## Homo sapiens DNA-directed RNA polymerase II subunit RPB3 (POLR2C) (entries 1 to 228 of 686)

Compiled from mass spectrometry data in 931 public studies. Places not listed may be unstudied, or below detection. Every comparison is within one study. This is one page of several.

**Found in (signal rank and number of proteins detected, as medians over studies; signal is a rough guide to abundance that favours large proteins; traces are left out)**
kidney tubules	no. 76 of 5000 (1 study)
Flp-In 293 cells	no. 770 of 7700 (1 study)
NCI-H660 cells	no. 950 of 9500 (1 study)
KYSE-270 cells	no. 930 of 8300 (1 study)
SK-MEL-239 cells	no. 790 of 4700 (1 study)
AMO-1 cells	no. 840 of 5300 (1 study)
iPSC-derived cardiomyocyte differentiation culture	no. 760 of 4400 (1 study)
Huh7 xenograft tumor (Homo sapiens with Mus musculus)	no. 790 of 4400 (1 study)
jejunal enteroids	no. 980 of 6700 (1 study)
Merkel cell carcinoma xenograft tumor (Homo sapiens with Mus musculus)	no. 1300 of 11000 (1 study)
RCC4 cells	no. 1000 of 6300 (1 study)
colon cancer cells	no. 1000 of 6100 (1 study)
SCaBER cells	no. 1000 of 5400 (1 study)
HMC3 cells	no. 1200 of 8100 (2 studies, 710 to 1800)
SW1463 cells	no. 1300 of 8600 (1 study)
SU.86.86 cells	no. 1300 of 7900 (1 study)
cholangiocytes	no. 1200 of 7500 (1 study)
CD4+ T cells	no. 1300 of 7700 (3 studies, 1000 to 1700)
germinal vesicle oocytes	no. 1200 of 6000 (1 study)
TT cells	no. 1400 of 8100 (1 study)
COR-L24 cells	no. 1500 of 8500 (1 study)
cultured breast cell line	no. 1400 of 6900 (1 study)
CD8+ CAR-T cells	no. 1300 of 6400 (1 study)
articular chondrocytes	no. 1400 of 7200 (1 study)
neural progenitor cells	no. 1400 of 6500 (4 studies, 1100 to 1600)
T-REx-293 cells	no. 1400 of 7100 (2 studies, 1300 to 1600)
hESC-derived organoids	no. 1400 of 7200 (1 study)
medulloblastoma tumor	no. 1600 of 8300 (1 study)
skin tumor	no. 1400 of 6500 (1 study)
cancer cell lines	no. 1500 of 6900 (2 studies, 980 to 1900)
embryonic stem cells	no. 1500 of 7200 (5 studies, 1300 to 2700)
ChiPS4 cells	no. 1100 of 3900 (1 study)
A2780 cells	no. 1400 of 6100 (4 studies, 1200 to 3300)
mobilized peripheral blood CD34+ cells	no. 1600 of 8300 (1 study)
AML blasts	no. 1400 of 5800 (2 studies, 1200 to 1600)
leukemic stem/progenitor cells	no. 1600 of 7800 (1 study)
peripheral blood AML blasts	no. 1400 of 5500 (1 study)
HEK293 Flp-In cells	no. 1800 of 8400 (1 study)
lung microvascular endothelial cells	no. 1300 of 4600 (1 study)
LGG275 astrocytoma cells	no. 1400 of 5300 (1 study)
SK-MEL-147 cells	no. 1800 of 8000 (1 study)
MAST109 cells	no. 1900 of 8700 (1 study)
MEL202 R625G-DEG cells	no. 1800 of 7900 (1 study)
induced pluripotent stem cells	no. 1700 of 7300 (17 studies, middle half 1300 to 1900)
medulloblastoma	no. 1800 of 7700 (2 studies, 1500 to 2000)
HK-2 cells	no. 1400 of 4600 (2 studies, 620 to 2100)
SH-SY5Y cells	no. 1800 of 7500 (12 studies, middle half 1600 to 2300)
A431 cells	no. 1800 of 7900 (3 studies, 1100 to 2400)
Mast97 cells	no. 1900 of 8700 (1 study)
OPM-2 cells	no. 1900 of 8100 (1 study)
EBC-1 cells	no. 1500 of 5000 (2 studies, 1000 to 1900)
CD4+ CAR-T cells	no. 1500 of 5100 (1 study)
NT2-D1 cells	no. 1400 of 4800 (1 study)
NCI-H292 cells	no. 1600 of 6000 (1 study)
MM.1S cells	no. 1600 of 5600 (8 studies, middle half 1300 to 2300)
neural stem cells	no. 2000 of 8400 (2 studies, 1300 to 2700)
ventricular zone	no. 1100 of 2600 (1 study)
A549 cells (Homo sapiens with Influenza B virus)	no. 1600 of 5300 (1 study)
SW620 cells	no. 1700 of 6500 (5 studies, 1100 to 2700)
iPS cells	no. 1300 of 3400 (5 studies, 710 to 1700)
KBM-7 cells	no. 1900 of 7500 (1 study)
PLB-985 cells	no. 1700 of 5900 (1 study)
HEK293T cells (Homo sapiens with Severe acute respiratory syndrome coronavirus 2)	no. 1600 of 5200 (1 study)
NT2 cells	no. 1700 of 6100 (2 studies, 1200 to 2200)
skin-derived mast cells	no. 1400 of 4100 (1 study)
MelJuSo cells	no. 1600 of 5000 (2 studies, 920 to 2300)
HEK293 cells	no. 1700 of 6000 (43 studies, middle half 1400 to 2200)
MD55A3 cells	no. 2000 of 7700 (1 study)
VL-17A cells	no. 1800 of 6100 (1 study)
H4 cells	no. 1600 of 5100 (1 study)
Jurkat cells	no. 1800 of 6000 (16 studies, middle half 1600 to 2300)
HL-60 cells	no. 1700 of 5500 (4 studies, 1200 to 2600)
OV81.2 cells	no. 2000 of 7200 (1 study)
dermal microvascular endothelial cells	no. 1900 of 6700 (2 studies, 1800 to 2000)
BLM cells	no. 2100 of 7700 (1 study)
cortical plate	no. 1200 of 2600 (1 study)
VM-Cub-1 cells	no. 1100 of 2400 (1 study)
PC-3 cells	no. 1800 of 5800 (8 studies, middle half 1700 to 2600)
KM12C cells	no. 1900 of 6800 (1 study)
double-positive cells	no. 1800 of 5800 (1 study)
NCH82 cells	no. 1200 of 2600 (1 study)
OV231 cells	no. 2000 of 7200 (1 study)
prostate cancer cells	no. 2000 of 7100 (3 studies, 1100 to 2600)
iPSC-derived cardiomyocytes	no. 1900 of 6200 (5 studies, 1500 to 2600)
peripheral blood leukemia cells	no. 1800 of 5600 (3 studies, 1500 to 2000)
MOLM-13 cells	no. 2100 of 7600 (2 studies)
EOL-1 cells	no. 1800 of 5900 (1 study)
OCI-AML2 cells	no. 1700 of 5200 (2 studies, 1300 to 2200)
BeWo b30 cells	no. 1500 of 4000 (1 study)
KMS-34 cells	no. 1600 of 4700 (1 study)
LP-1 cells	no. 2200 of 8100 (1 study)
neurons	no. 1800 of 5800 (1 study)
PSN1 cells	no. 2300 of 8900 (1 study)
KCNR cells	no. 2200 of 8700 (1 study)
HAP1 cells	no. 2000 of 7000 (12 studies, middle half 1500 to 2200)
OVCAR-3 cells	no. 2300 of 8700 (2 studies, 2000 to 2500)
SKOV3-IP1 cells	no. 1900 of 6300 (1 study)
thymus	no. 1300 of 3100 (1 study)
granulosa cells	no. 1700 of 4600 (3 studies, 1600 to 2500)
sputum	no. 1200 of 2600 (1 study)
iPSC-derived macrophages	no. 2100 of 7200 (2 studies, 980 to 3200)
AML cells	no. 1900 of 5800 (4 studies, 1400 to 3300)
colorectal cancer organoids	no. 2000 of 6300 (2 studies, 1900 to 2000)
H9 embryonic stem cells	no. 1700 of 4600 (1 study)
QBI-293 cells	no. 2100 of 7000 (1 study)
MOLT-4 cells	no. 1800 of 5600 (2 studies, 1400 to 2300)
iPSC-derived neurons	no. 2000 of 6900 (5 studies, 1500 to 3800)
lung adenocarcinoma cells	no. 2100 of 7100 (2 studies, 1300 to 2900)
PL-21 cells	no. 1900 of 5700 (1 study)
SNU-423 cells	no. 2000 of 6600 (1 study)
AC16 cells (Homo sapiens with Severe acute respiratory syndrome coronavirus 2)	no. 1600 of 4400 (1 study)
RS4;11 cells	no. 1900 of 5800 (1 study)
A549 cells (Homo sapiens with Human adenovirus C serotype 5)	no. 1900 of 5600 (1 study)
HPAC cells	no. 2000 of 6100 (1 study)
stem cell-derived cerebral organoids	no. 1900 of 5600 (1 study)
K029A cells	no. 2000 of 6300 (1 study)
HEK293T cells	no. 1900 of 5500 (42 studies, middle half 1500 to 2300)
JJN-3 cells	no. 2300 of 8400 (1 study)
pancreatic duct-like organoids	no. 1800 of 5200 (2 studies, 1400 to 2200)
SaOS-2 cells	no. 1900 of 5400 (2 studies, 770 to 3000)
Hep3B2.1-7 cells	no. 2100 of 6600 (1 study)
peripheral blood mononuclear cells	no. 2000 of 5900 (5 studies, 1400 to 2300)
CD34+ bone marrow cells	no. 1600 of 4100 (1 study)
KM12SM cells	no. 2100 of 6700 (1 study)
A549 cells	no. 2100 of 6500 (22 studies, middle half 1800 to 3100)
T cells	no. 1600 of 3700 (5 studies, 1100 to 2900)
NCI-H1975 cells	no. 2300 of 7900 (1 study)
pancreas	no. 2000 of 6200 (3 studies, 1100 to 2500)
EA.hy926 cells	no. 2300 of 7900 (2 studies, 1900 to 2700)
naive B cells	no. 1500 of 3300 (2 studies, 1200 to 1800)
A431/CCKBR cells	no. 1500 of 3500 (1 study)
LS174T cells	no. 1800 of 4700 (2 studies)
low-grade serous ovarian cancer cells	no. 1500 of 3400 (1 study)
colon organoids	no. 2300 of 7500 (1 study)
AC16 cells	no. 2100 of 6500 (2 studies, 2000 to 2200)
MFM223 and MDA-MB-231 cells	no. 2200 of 6900 (1 study)
memory T cells	no. 1900 of 5500 (1 study)
OCI-AML5 cells	no. 2000 of 5900 (1 study)
ERα-CALUX cells	no. 1800 of 4700 (1 study)
urothelial tumor cells	no. 1600 of 3700 (1 study)
VCaP cells	no. 2100 of 6300 (2 studies, 1800 to 2300)
1411H cells	no. 1200 of 2100 (1 study)
KM12 cells	no. 2200 of 6700 (1 study)
iPSC-derived cardioids	no. 1800 of 4600 (1 study)
olfactory mucosa	no. 1500 of 3300 (1 study)
GSC456 glioblastoma stem cells	no. 2200 of 7000 (1 study)
A375R cells	no. 2000 of 5600 (1 study)
Huh7 cells	no. 2300 of 7300 (10 studies, middle half 1600 to 3000)
hTERT RPE-1 cells	no. 2200 of 7100 (3 studies, 1500 to 2400)
UT-7 cells	no. 2000 of 5900 (1 study)
conventional CD4+ T cells	no. 1400 of 3000 (1 study)
BE(2)-C cells	no. 2000 of 5400 (2 studies, 1300 to 2600)
aortic smooth muscle cells	no. 1900 of 5300 (1 study)
endothelial colony forming cells	no. 2400 of 8300 (1 study)
bone marrow mesenchymal progenitor cells	no. 1600 of 3500 (1 study)
PANC-1 cells	no. 2300 of 7200 (4 studies, 1500 to 3200)
jejunal mucosa	no. 2100 of 6400 (1 study)
CD8+ T cells	no. 1400 of 2600 (3 studies, 1200 to 1900)
chronic lymphocytic leukemia cells	no. 1600 of 3800 (3 studies, 1200 to 2400)
KG-1 cells	no. 2100 of 6000 (1 study)
HUVEC-CS cells	no. 2100 of 5900 (1 study)
acute myeloid leukemia cells	no. 1800 of 4300 (1 study)
MIA PaCa-2 cells	no. 2000 of 5600 (10 studies, middle half 1800 to 3100)
HCT116 cells	no. 2000 of 5600 (30 studies, middle half 1700 to 2600)
embryoid bodies	no. 2300 of 7200 (1 study)
LUHMES cells	no. 1800 of 4700 (2 studies, 1400 to 2300)
epidermis of skin equivalent	no. 1600 of 3700 (1 study)
A549 cells (Homo sapiens with Influenza A virus)	no. 2300 of 7100 (4 studies, 2000 to 2500)
HGEK-16 gingival keratinocytes (Homo sapiens with Aggregatibacter aphrophilus with Aggregatibacter actinomycetemcomitans)	no. 1600 of 3300 (1 study)
regulatory T cells	no. 1500 of 3100 (1 study)
teratoma	no. 1600 of 3400 (1 study)
Ramos cells	no. 2000 of 5500 (4 studies, 1200 to 2600)
gastric cancer cell lines	no. 2400 of 7500 (1 study)
iPSC-derived myoblasts	no. 2100 of 5700 (1 study)
NB4 cells	no. 1900 of 4900 (2 studies, 1700 to 2100)
RC-K8 cells	no. 2400 of 7800 (1 study)
1BR3-hTERT cells	no. 2300 of 7400 (1 study)
LNCaP AI cells	no. 2200 of 6700 (1 study)
SK-N-SH cells	no. 1600 of 3300 (1 study)
iPSC-derived cardiac cells	no. 2300 of 6800 (1 study)
HEL92.1.7 cells	no. 2100 of 5800 (1 study)
neural stem cell spheroids	no. 1400 of 2600 (1 study)
BEAS-2B cells	no. 2000 of 5100 (2 studies, 1800 to 2200)
SQ20B cells	no. 1600 of 3200 (1 study)
HPB-ALL cells	no. 1600 of 3200 (1 study)
ML-2 cells	no. 2100 of 5800 (1 study)
TIG-3 cells	no. 2300 of 6700 (1 study)
HBLAK cells	no. 1400 of 2400 (1 study)
BJ-5ta cells	no. 2200 of 6400 (1 study)
neuroepithelial stem cells	no. 1600 of 3200 (1 study)
monocyte-derived mature dendritic cells (Homo sapiens with Human alphaherpesvirus 2)	no. 1700 of 3900 (1 study)
NCI-H23 cells	no. 2100 of 5400 (2 studies, 1400 to 2700)
Calu-3 cells	no. 2400 of 7400 (2 studies, 1600 to 3200)
fibroblasts (Homo sapiens with human cytomegalovirus)	no. 2300 of 6600 (1 study)
trophectoderm-like cells	no. 2600 of 8600 (1 study)
urothelial tumoroids	no. 1700 of 3800 (1 study)
RD cells	no. 2500 of 7700 (2 studies, 2400 to 2500)
naive pluripotent stem cells	no. 1800 of 4300 (1 study)
pancreatic cancer cells	no. 2400 of 7000 (2 studies, 2300 to 2400)
brain endothelial cells	no. 2600 of 8500 (1 study)
CD34+ hematopoietic stem/progenitor cells	no. 2300 of 7000 (1 study)
HSC-6 cells	no. 1600 of 3200 (1 study)
microglia	no. 2400 of 7200 (1 study)
cardiac endothelial cells	no. 2600 of 8400 (1 study)
Ewing sarcoma cells	no. 2400 of 7300 (1 study)
cardiac organoids	no. 2000 of 5200 (2 studies, 1700 to 2400)
frontal lobe	no. 1500 of 3000 (1 study)
SCC13 cells	no. 1900 of 4400 (1 study)
NB1 cells	no. 2600 of 8300 (2 studies, 2100 to 3100)
Huh7 cells (Homo sapiens with SARS coronavirus)	no. 2300 of 6500 (1 study)
HGEK-16 gingival keratinocytes (Homo sapiens with Aggregatibacter aphrophilus)	no. 1600 of 3300 (1 study)
Ewing sarcoma xenograft tumors (Homo sapiens with Mus musculus)	no. 2100 of 5600 (1 study)
U251 cells	no. 2100 of 5400 (3 studies, 1800 to 2700)
A375 cells	no. 2200 of 6000 (13 studies, middle half 2000 to 2800)
DLD-1 cells	no. 1800 of 4200 (8 studies, middle half 1700 to 2100)
THP-1 cells	no. 2100 of 5500 (14 studies, middle half 1800 to 2300)
SEM cells	no. 2600 of 8100 (1 study)
SET-2 cells	no. 2200 of 5900 (1 study)
WM-266-4 cells	no. 1400 of 2500 (1 study)
vertebra	no. 2200 of 5700 (1 study)
JeKo-1 cells	no. 2100 of 5500 (1 study)
HGEK-16 gingival keratinocytes (Homo sapiens with Aggregatibacter actinomycetemcomitans)	no. 1700 of 3300 (1 study)
SIG-M5 cells	no. 2200 of 5800 (1 study)
RPE1 cells	no. 1900 of 4600 (3 studies, 1000 to 2900)
lung	no. 2900 of 9800 (2 studies, 2600 to 3100)
kidney organoids	no. 1800 of 3800 (2 studies, 1600 to 1900)
HEL cells	no. 2100 of 5500 (1 study)
SW480 cells	no. 2400 of 6900 (7 studies, 1800 to 3400)